**SCO5561, Transcription regulator AsnC/Lrp ligand binding domain-containing protein, Streptomyces coelicolor**

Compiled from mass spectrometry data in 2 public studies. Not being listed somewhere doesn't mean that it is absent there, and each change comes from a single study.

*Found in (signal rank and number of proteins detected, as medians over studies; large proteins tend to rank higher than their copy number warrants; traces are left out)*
- cultured cells  #1000 of 1900 (2 studies, 890 to 1200)

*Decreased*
- Streptomyces coelicolor colonies grown on SFM agar; strain 2H1A vs wild type: 2.1-fold (n=3)
- Streptomyces coelicolor colonies grown on SFM agar; strain 9H1A vs wild type: 1.7-fold (n=3)